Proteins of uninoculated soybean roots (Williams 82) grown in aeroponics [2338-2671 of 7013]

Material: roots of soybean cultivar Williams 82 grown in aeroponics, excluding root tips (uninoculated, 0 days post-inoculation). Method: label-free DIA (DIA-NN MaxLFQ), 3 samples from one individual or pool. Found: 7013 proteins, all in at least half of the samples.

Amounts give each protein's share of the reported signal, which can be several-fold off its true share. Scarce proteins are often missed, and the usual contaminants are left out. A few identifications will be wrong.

Rank,Id,Protein,Amount (ppm)
2338,LOC100775353,FAD-binding PCMH-type domain-containing protein,67
2339,LOC100802872,Protein kinase domain-containing protein,67
2340,GLYMA_07G130200,Uncharacterized protein,67
2341,A0A0R0I7T2,AAA+ ATPase domain-containing protein,67
2342,GLYMA_17G075800,Lipocalin/cytosolic fatty-acid binding domain-containing protein,67
2343,LOC100796995,Phosphotransferase,67
2344,LOC102669541,Arf-GAP domain-containing protein,67
2345,LOC100778178,OBG-type G domain-containing protein,67
2346,LOC102662178,Protein kinase domain-containing protein,67
2347,LOC100796758,NADH:flavin oxidoreductase/NADH oxidase N-terminal domain-containing protein,67
2348,LOC100779565,Cysteine proteinase,67
2349,GLYMA_04G199200,E2 ubiquitin-conjugating enzyme,67
2350,LOC100788825,Cytochrome b5 heme-binding domain-containing protein,67
2351,LOC100819858,Mitochondrial import receptor subunit TOM20,67
2352,LOC100815229,Tryptophan synthase beta chain-like PALP domain-containing protein,67
2353,LOC100790369,Cell division cycle 5-like protein,67
2354,LOC100775219,beta-glucosidase,67
2355,LOC100784882,UDP-arabinopyranose mutase,67
2356,LOC100787769,Mitochondrial-processing peptidase subunit alpha,66
2357,LOC100499867,Cytochrome b-c1 complex subunit 7,66
2358,LOC100797877,carbamoyl-phosphate synthase (glutamine-hydrolyzing),66
2359,I1MHY4,Transmembrane protein,66
2360,GLYMA_11G153800,Annexin,66
2361,LOC100810475,Enoyl-[acyl-carrier-protein] reductase (NADH),66
2362,K7KSY8,Protein WEAK CHLOROPLAST MOVEMENT UNDER BLUE LIGHT 1,66
2363,A0A0R0HRW0,FAS1 domain-containing protein,66
2364,C6SW49,"NADH dehydrogenase [ubiquinone] 1 beta subcomplex subunit 8, mitochondrial",66
2365,GLYMA_04G190200,Protein-L-isoaspartate O-methyltransferase,66
2366,LOC100777781,Protein kinase domain-containing protein,66
2367,LOC100806025,ABC transporter domain-containing protein,66
2368,LOC100780934,Red chlorophyll catabolite reductase,66
2369,LOC100807616,O-fucosyltransferase family protein,66
2370,I1N1Z9,G3BP-like protein,66
2371,GLYMA_15G090300,Serine carboxypeptidase-like 19,66
2372,GLYMA_18G282800,Importin N-terminal domain-containing protein,66
2373,LOC100781407,Beta-glucosidase,66
2374,LOC100820170,Transcription factor CBF/NF-Y/archaeal histone domain-containing protein,66
2375,I1LG41,Protein phosphatase methylesterase 1,66
2376,LOC100815453,Laccase,66
2377,GLYMA_20G046800,4-(cytidine 5'-diphospho)-2-C-methyl-D-erythritol kinase,66
2378,I1L655,Vacuolar proton pump subunit B,66
2379,LOC100785245,FACT complex subunit,66
2380,LOC100801190,Ethylene-insensitive protein 2,66
2381,LOC100500215,Tubulin-specific chaperone A,66
2382,GLYMA_08G160500,Isocitrate dehydrogenase,66
2383,LOC100780688,Fibronectin type III-like domain-containing protein,66
2384,LOC100797553,AB hydrolase-1 domain-containing protein,66
2385,LOC100305817,Ribonucloprotein,66
2386,LOC100786723,Phosphoinositide phosphatase SAC9,66
2387,LOC100816590,RRM domain-containing protein,66
2388,LOC100805018,palmitoyl-CoA hydrolase,66
2389,LOC100805877,Dirigent protein,66
2390,K7M027,CTLH domain-containing protein,66
2391,LOC100800397,Sucrose-phosphatase,66
2392,LOC100798741,Zinc finger ZPR1-type domain-containing protein,66
2393,LOC100527748,Ubiquitin-fold modifier-conjugating enzyme 1,66
2394,LOC100782004,Dihydrolipoyl dehydrogenase,66
2395,LOC100793968,N-acetyltransferase domain-containing protein,66
2396,GLYMA_10G035300,HR-like lesion-inducer,65
2397,C6T321,Coatomer subunit zeta,65
2398,LOC100809613,RRM domain-containing protein,65
2399,GLYMA_01G232400,Coumarate CoA ligase,65
2400,A0A0R0INE4,C3HC-type domain-containing protein,65
2401,LOC100803170,Ubiquitin thioesterase,65
2402,GLYMA_16G032900,Mitogen-activated protein kinase,65
2403,LOC100806737,MACPF domain-containing protein,65
2404,LOC100797239,MINDY deubiquitinase domain-containing protein,65
2405,C6SVC0,GOLD domain-containing protein,65
2406,A0A0R0G0X8,RRM domain-containing protein,65
2407,I1KB42,SAM domain-containing protein,65
2408,LOC100795409,Transmembrane protein 214-A,65
2409,DGK7,Diacylglycerol kinase,65
2410,A0A0R4J3Z4,non-specific serine/threonine protein kinase,65
2411,LOC100776929,ENTH domain-containing protein,65
2412,LOC100788902,SH3 domain-containing protein,65
2413,LOC100811253,Thioredoxin domain-containing protein,65
2414,LOC100783346,eIF-2B GDP-GTP exchange factor subunit gamma,65
2415,A0A0R0LAG8,Protein kinase domain-containing protein,65
2416,LOC100795240,RRM domain-containing protein,65
2417,I1KXN9,DUF569 domain-containing protein,65
2418,Pti1a,Pti1 kinase-like protein,65
2419,LOC100798727,Endoplasmic reticulum transmembrane protein,65
2420,SNRK1.1,non-specific serine/threonine protein kinase,65
2421,LOC100813263,Uncharacterized protein,65
2422,LOC100803795,HP domain-containing protein,65
2423,MT2,Malonyl-CoA:ACP transacylase (MAT) domain-containing protein,65
2424,C6T399,Trafficking protein particle complex subunit,65
2425,LOC100499812,Uncharacterized protein,65
2426,LOC100779619,Aspartic proteinase,65
2427,LOC100816517,Anion-transporting ATPase-like domain-containing protein,65
2428,LOC100305900,Pectinesterase inhibitor domain-containing protein,64
2429,A0A0R0FBL6,Malic enzyme,64
2430,LOC100779711,Eukaryotic translation initiation factor 3 subunit B,64
2431,LOC100795287,Expp1 protein,64
2432,LOC100805278,Uncharacterized protein,64
2433,LOC100796047,Annexin,64
2434,LOC100806089,Uncharacterized protein,64
2435,I1M544,RBR-type E3 ubiquitin transferase,64
2436,LOC100799555,Amine oxidase,64
2437,LOC547542,Polygalacturonase PG1,64
2438,LOC100786241,Phospholipase D,64
2439,I1JWQ3,Plant intracellular Ras-group-related LRR protein 7,64
2440,I1LIG5,ABC transporter E family member 2,64
2441,LOC100796190,Phospholipase/carboxylesterase/thioesterase domain-containing protein,64
2442,LOC100812178,Uncharacterized protein,64
2443,LOC100787962,NECAP PHear domain-containing protein,64
2444,LOC100817491,Uncharacterized protein,64
2445,LOC100798635,EF-hand domain-containing protein,64
2446,LOC100811738,MIF4G domain-containing protein,64
2447,GLYMA_07G140000,glutathione transferase,64
2448,LOC100803945,Carbonic anhydrase,64
2449,LOC100817060,MO25-like protein,64
2450,LOC100793526,K Homology domain-containing protein,64
2451,LOC100305539,DNA/RNA-binding protein Alba-like domain-containing protein,64
2452,LOC100816481,Phospholipase A-2-activating protein,64
2453,LOC100796490,NADH:ubiquinone reductase (non-electrogenic),64
2454,LOC100779465,AP complex subunit sigma,64
2455,LOC100807623,Electron transfer flavoprotein-ubiquinone oxidoreductase,64
2456,GLYMA_13G002500,ABC transporter domain-containing protein,64
2457,GLYMA_17G107900,Uncharacterized protein,64
2458,LOC100808025,aminocyclopropanecarboxylate oxidase,63
2459,LOC100775943,Ubiquinone biosynthesis protein,63
2460,I1MZ22,Phosphoinositide phospholipase C,63
2461,LOC100781158,Pyruvate kinase,63
2462,LOC100798233,non-specific serine/threonine protein kinase,63
2463,LOC100801473,Alpha/beta hydrolase fold-3 domain-containing protein,63
2464,GLYMA_07G228100,GOLD domain-containing protein,63
2465,LOC100808704,ATP-dependent (S)-NAD(P)H-hydrate dehydratase,63
2466,LOC100811391,E1 ubiquitin-activating enzyme,63
2467,LOC100777797,Transmembrane protein 214-A,63
2468,GLYMA_01G062000,Probable 6-phosphogluconolactonase,63
2469,GLYMA_10G214000,Ureidoglycolate hydrolase,63
2470,LOC100785715,Cytochrome P450 71D8,63
2471,msg,Major latex protein homolog,63
2472,C6SXY3,Glutaredoxin domain-containing protein,63
2473,GLYMA_12G235100,Fe2OG dioxygenase domain-containing protein,63
2474,LOC100794269,Peptidase A1 domain-containing protein,63
2475,LOC100306185,Ataxin-2 C-terminal domain-containing protein,63
2476,C6SV59,Uncharacterized protein,63
2477,GSTU62,glutathione transferase,63
2478,LOC100795390,Actin-related protein 4,63
2479,LOC100500214,dCTP pyrophosphatase 1,63
2480,LOC100791925,Stress up-regulated Nod 19 protein,63
2481,LOC100816692,Tudor domain-containing protein,63
2482,LOC100780000,Uncharacterized protein,63
2483,LOC100779559,Ultraviolet-B receptor UVR8-like,63
2484,GLYMA_18G138400,Carbonic anhydrase,63
2485,LOC100784791,K Homology domain-containing protein,63
2486,I1LF04,Vesicle-associated membrane protein 727,63
2487,LOC100778176,N-acetyltransferase domain-containing protein,63
2488,LOC100778734,DUF674 family protein,63
2489,GLYMA_02G298500,ABC-type xenobiotic transporter,63
2490,LOC547734,Cysteine proteinase,63
2491,LOC100806417,ER membrane protein complex subunit 4,63
2492,C6T2G3,GOLD domain-containing protein,62
2493,LOC100812919,NAB domain-containing protein,62
2494,K7LAK0,MI domain-containing protein,62
2495,C6T1L4,Water stress and hypersensitive response domain-containing protein,62
2496,A0A0R0KAL0,Calnexin,62
2497,A0A0R0FAX6,Homeobox protein knotted-1-like 3,62
2498,LOC100802878,"Lon protease homolog, mitochondrial",62
2499,A0A0R0EHQ4,"6-phosphogluconate dehydrogenase, decarboxylating",62
2500,LOC100799580,Cell division cycle protein 48 homolog,62
2501,LOC100778834,UEV domain-containing protein,62
2502,LOC100817949,D-3-phosphoglycerate dehydrogenase,62
2503,LOC100800029,Plastid lipid-associated protein/fibrillin conserved domain-containing protein,62
2504,GLYMA_08G059800,MSP domain-containing protein,62
2505,LOC100305415,Protein kinase-related protein,62
2506,GMP1,mannose-1-phosphate guanylyltransferase,62
2507,I1KNR4,Tudor domain-containing protein,62
2508,A0A0R0JDE2,Protein KAKU4,62
2509,I1JCF9,VWFA domain-containing protein,62
2510,A0A0R0K1V2,Fe2OG dioxygenase domain-containing protein,62
2511,GLYMA_08G030200,Uncharacterized protein,62
2512,LOC100788381,Peptidase M24 domain-containing protein,62
2513,GLYMA_09G160400,Alpha-galactosidase,62
2514,LOC100792471,Lipoyl-binding domain-containing protein,62
2515,C6ZJZ1,Glycosyltransferase,62
2516,LOC100792384,Uncharacterized protein,62
2517,LOC100526946,Uncharacterized protein,62
2518,A0A0R0EAT4,ATP-dependent Clp protease proteolytic subunit,61
2519,GLYMA_03G195400,Probable cytosolic iron-sulfur protein assembly protein CIAO1 homolog,61
2520,LOC100800509,Aminomethyltransferase,61
2521,LOC100799449,Serine/threonine-protein phosphatase 2A 55 kDa regulatory subunit B,61
2522,LOC100805943,"Acyl-activating enzyme 1, peroxisomal",61
2523,LOC100791511,Peptidase A1 domain-containing protein,61
2524,LOC100808030,DFDF domain-containing protein,61
2525,LOC100794661,Cytochrome c oxidase subunit 6b-1,61
2526,LOC100783060,NAD-dependent epimerase/dehydratase domain-containing protein,61
2527,LOC100805184,Uncharacterized protein,61
2528,GLYMA_01G222400,Uncharacterized protein,61
2529,LOC548026,Glycosyltransferase,61
2530,LOC100778658,Uncharacterized protein,61
2531,LOC100794702,Uncharacterized protein,61
2532,LOC100803029,Uncharacterized protein,61
2533,LOC100790475,Uncharacterized protein,61
2534,HDT2,C2H2-type domain-containing protein,61
2535,LOC100802590,"Multiple organellar RNA editing factor 8, chloroplastic/mitochondrial",61
2536,GLYMA_05G222300,cytidine deaminase,61
2537,LOC100820294,dynamin GTPase,61
2538,LOC100305404,NAK-type protein kinase,61
2539,LOC100809969,J domain-containing protein,61
2540,GLYMA_08G361100,Pirin-like protein,61
2541,LOC100306134,Uncharacterized protein,61
2542,A0A0R0K5M7,CG-1 domain-containing protein,61
2543,C6TI82,Methyltransferase,61
2544,A0A0R0JR59,Superoxide dismutase copper chaperone,61
2545,LOC100780788,Uncharacterized protein,61
2546,LOC100777786,Alpha/beta hydrolase fold-3 domain-containing protein,61
2547,LOC100795994,H15 domain-containing protein,61
2548,LOC100805072,Coatomer subunit alpha,61
2549,I1KL58,Costars domain-containing protein,61
2550,LOC100793838,ALA-interacting subunit,60
2551,LOC100801787,Phospholipase D,60
2552,I1L7J1,HR-like lesion-inducer,60
2553,LOC100790187,Glucose-1-phosphate adenylyltransferase,60
2554,LOC100806545,Malic enzyme,60
2555,I1JX86,Glycosyl transferase family 3 domain-containing protein,60
2556,LOC100794371,Uncharacterized protein,60
2557,LOC100789734,Protein kinase domain-containing protein,60
2558,LOC100811411,NADP-dependent oxidoreductase domain-containing protein,60
2559,LOC100791040,Protease Do-like PDZ domain-containing protein,60
2560,GLYMA_03G219500,Peptidase S9 prolyl oligopeptidase catalytic domain-containing protein,60
2561,LOC100807430,Peroxidase,60
2562,LOC100792317,60S ribosomal protein L12,60
2563,GLYMA_11G165000,Transcription initiation factor TFIID subunit 15b,60
2564,LOC100811808,TOG domain-containing protein,60
2565,LOC100791079,MIF4G domain-containing protein,60
2566,LOC100801391,Alpha/beta hydrolase fold-3 domain-containing protein,60
2567,LOC100783456,Conserved oligomeric Golgi complex subunit 1,60
2568,ALDH11A2,NADP-dependent glyceraldehyde-3-phosphate dehydrogenase,60
2569,GLYMA_08G011400,THIF-type NAD/FAD binding fold domain-containing protein,60
2570,A0A0R0ES36,UDP-glycosyltransferases domain-containing protein,60
2571,LOC102664793,Uncharacterized protein,60
2572,LOC100779765,Cytochrome b5 heme-binding domain-containing protein,60
2573,LOC100804696,Prostaglandin E synthase 2,60
2574,GLYMA_16G051200,Serine aminopeptidase S33 domain-containing protein,60
2575,LOC100776807,Eukaryotic translation initiation factor 3 subunit G,60
2576,GLYMA_19G003900,RRM domain-containing protein,60
2577,LOC100820420,PB1 domain-containing protein,60
2578,I1JRW5,Eukaryotic translation initiation factor 4C,60
2579,GLYMA_19G248600,EF-hand domain-containing protein,59
2580,GLYMA_18G073400,Uridine kinase,59
2581,LOC100789625,"Outer envelope pore protein 37, chloroplastic",59
2582,LOC100788172,indole-3-glycerol-phosphate synthase,59
2583,I1LJ75,SH3 domain-containing protein,59
2584,SDP6,Glycerol-3-phosphate dehydrogenase,59
2585,A0A0R0G6D0,Nucleoprotein TPR/MLP1 domain-containing protein,59
2586,LOC100813299,MHD1 domain-containing protein,59
2587,I1LRK7,FAD/NAD(P)-binding domain-containing protein,59
2588,GLYMA_18G049000,Bis(5'-adenosyl)-triphosphatase,59
2589,A0A0R0J8B8,Dienelactone hydrolase domain-containing protein,59
2590,LOC102666594,C2 domain-containing protein,59
2591,LOC100799609,Uncharacterized protein,59
2592,I1LJX8,Ras-related protein Rab11C,59
2593,LOC100816887,ER membrane protein complex subunit 3,59
2594,A0A0R0GBW0,Cell wall invertase,59
2595,LOC100500620,NADH dehydrogenase [ubiquinone] 1 beta subcomplex subunit 10-B,59
2596,GLYMA_13G349200,Nucleosome assembly protein,59
2597,LOC100806355,Uncharacterized protein,59
2598,LOC100808698,Survival protein SurE-like phosphatase/nucleotidase domain-containing protein,59
2599,LOC100788070,COP9 signalosome complex subunit 2,59
2600,LOC100785630,Protein disulfide-isomerase,59
2601,LOC100527220,RRM domain-containing protein,59
2602,LOC100818199,Cytochrome P450,59
2603,LOC100810829,Acyl-coenzyme A oxidase,59
2604,LOC100803031,Mediator of RNA polymerase II transcription subunit 18,59
2605,LOC100814825,Hyaluronan/mRNA-binding protein domain-containing protein,59
2606,I1L6I2,UBC core domain-containing protein,59
2607,LOC100818208,NADH:flavin oxidoreductase/NADH oxidase N-terminal domain-containing protein,59
2608,I1K0C4,AAA+ ATPase domain-containing protein,59
2609,LOC100815500,Signal recognition particle receptor subunit beta,59
2610,LOC100803099,La protein 1,59
2611,GLYMA_05G203800,CAP-Gly domain-containing protein,59
2612,I1JTW0,NADH:ubiquinone oxidoreductase-like 20kDa subunit domain-containing protein,59
2613,LOC100785725,cysteine desulfurase,59
2614,LOC100305906,Glutaredoxin domain-containing protein,58
2615,LOC100814743,RRM domain-containing protein,58
2616,GLYMA_08G093400,Geranylgeranyl pyrophosphate synthase,58
2617,LOC100810738,Suppressor of forked domain-containing protein,58
2618,LOC100782820,Malate synthase,58
2619,PT13,Phosphate transporter,58
2620,I1K4M7,MICOS complex subunit MIC60,58
2621,LOC100819593,COP9 signalosome complex subunit 4,58
2622,I1NAL7,Inosine/uridine-preferring nucleoside hydrolase domain-containing protein,58
2623,LOC100807970,glucose-6-phosphate 1-epimerase,58
2624,A0A0R0JZP8,Uncharacterized protein,58
2625,LOC100816200,TATA-binding protein interacting (TIP20) domain-containing protein,58
2626,GLYMA_04G102700,Major facilitator superfamily (MFS) profile domain-containing protein,58
2627,C6ZRR6,Serine/threonine protein kinase,58
2628,LOC100801171,Uncharacterized protein,58
2629,LOC100783742,RRM domain-containing protein,58
2630,LOC100785506,galactinol--sucrose galactosyltransferase,58
2631,C6TCH7,"Ribosome-recycling factor, chloroplastic",58
2632,GLYMA_02G271900,Structural maintenance of chromosomes protein,58
2633,LOC100803493,Apoptosis inhibitor 5,58
2634,A0A0R0KUQ0,Eukaryotic translation initiation factor 3 subunit H,58
2635,LOC100782678,"3-hydroxyisobutyrate dehydrogenase-like 1, mitochondrial",58
2636,LOC100786069,Clp R domain-containing protein,58
2637,LOC100788796,Cytochrome b5 heme-binding domain-containing protein,58
2638,A0A0R0F896,Serine aminopeptidase S33 domain-containing protein,58
2639,LOC100797157,fructose-bisphosphatase,58
2640,LOC100815844,NADPH--cytochrome P450 reductase,58
2641,LOC100819730,Sucrose synthase,58
2642,LOC100788248,"Chaperonin CPN60-2, mitochondrial",58
2643,LOC100808187,"Acetate/butyrate--CoA ligase AAE7, peroxisomal",58
2644,LOC100819222,NADH-cytochrome b5 reductase,58
2645,LOC100816988,PABS domain-containing protein,58
2646,LOC100789879,Acetohydroxy-acid reductoisomerase,58
2647,LOC100810278,Eukaryotic translation initiation factor 2A,58
2648,LOC100802675,Pyruvate phosphate dikinase AMP/ATP-binding domain-containing protein,58
2649,LOC100818533,Adenylosuccinate lyase,58
2650,LOC100806281,NAD-dependent epimerase/dehydratase domain-containing protein,58
2651,C6TE19,DNA/RNA-binding protein Alba-like domain-containing protein,58
2652,LOC100788470,Carbamoyl-phosphate synthase small subunit N-terminal domain-containing protein,58
2653,GLYMA_02G102800,Phosphatidylinositol-specific phospholipase C X domain-containing protein,58
2654,CYP35,peptidylprolyl isomerase,58
2655,LOC100781098,Protein phosphatase 2A structural subunit,57
2656,LOC100777131,Glutathione hydrolase,57
2657,LOC100787558,Sulfite oxidase,57
2658,LOC100795073,Nucleoporin Nup43,57
2659,LOC100819288,Glutathione hydrolase,57
2660,CDPK-GAMMA,Calcium-dependent protein kinase,57
2661,LOC100779171,Coronatine-insensitive protein 1,57
2662,GLYMA_07G206800,Cysteine synthase,57
2663,LOC100781944,non-specific serine/threonine protein kinase,57
2664,LOC100793551,Proteasome subunit beta,57
2665,GLYMA_12G225500,Phytocyanin domain-containing protein,57
2666,A0A0R0IID8,2Fe-2S ferredoxin-type domain-containing protein,57
2667,LOC100800113,ATP-dependent Clp protease proteolytic subunit,57
2668,ADR6,ADR6 protein,57
2669,LOC100808939,acetate--CoA ligase,57
2670,LOC100790723,Exocyst complex component SEC5,57
2671,LOC100784539,Exocyst complex component,57